## Plasmodium falciparum PF3D7_0725100 Uncharacterized protein

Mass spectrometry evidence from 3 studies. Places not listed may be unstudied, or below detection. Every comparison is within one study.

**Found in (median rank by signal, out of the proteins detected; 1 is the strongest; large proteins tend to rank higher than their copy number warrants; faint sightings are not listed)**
  gametocytes: no. 2200 of 4300 (1 study)
  cultured cells: no. 2500 of 3800 (2 studies, 2100 to 2900)
  asexual blood stage (Plasmodium falciparum with Homo sapiens): no. 3600 of 5900 (1 study)